**tpx, Thiol peroxidase, Yersinia pestis**

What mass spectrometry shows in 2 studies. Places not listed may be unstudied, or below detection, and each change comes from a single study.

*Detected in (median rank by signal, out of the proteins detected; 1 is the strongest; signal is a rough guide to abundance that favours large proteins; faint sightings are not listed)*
flea proventriculus (Yersinia pestis with Xenopsylla cheopis); no. 110 of 1300 (1 study)
cultured cells; no. 490 of 1600 (1 study)

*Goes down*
Yersinia pestis KIM10+ grown in LB broth at 37 °C to mid-exponential phase; hdfR deletion vs wild type, grown at 37 °C: 1.5-fold (n=5)